== Rattus norvegicus DDB1 and CUL4 associated factor 1 (Dcaf1) ==

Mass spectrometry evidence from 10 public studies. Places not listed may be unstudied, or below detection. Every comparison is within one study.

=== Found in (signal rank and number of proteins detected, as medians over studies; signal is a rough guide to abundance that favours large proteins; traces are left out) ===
- heart primordium; #1800 of 7200 (1 study)
- Sertoli cells; #1800 of 4400 (1 study)
- primitive heart tube; #2500 of 7100 (1 study)
- spermatids; #2000 of 4200 (1 study)
- RCS cells; #1900 of 3400 (1 study)
- spermatocytes; #2200 of 4300 (1 study)
- INS-1E cells; #3500 of 10000 (1 study)
- bone marrow mesenchymal stromal cells; #3300 of 7300 (1 study)
- neurointermediate lobe of pituitary; #3500 of 7400 (2 studies, 2700 to 4300)
- spinal cord; #4400 of 7100 (1 study)
- frontal cortex; #4500 of 6700 (1 study)
- heart; #4600 of 6700 (1 study)

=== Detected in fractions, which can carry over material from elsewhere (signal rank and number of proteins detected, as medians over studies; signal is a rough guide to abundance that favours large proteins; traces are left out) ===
- INS-1E cells, membranes; #2300 of 9300 (1 study)

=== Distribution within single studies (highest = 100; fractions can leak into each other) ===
- fractions of INS-1E cells: membranes 100, nucleus 64, whole 61, cytoplasm 39

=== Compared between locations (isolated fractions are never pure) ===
- cytoplasm vs total lysate [Rattus norvegicus INS-1E cells]: 2x lower (n=3)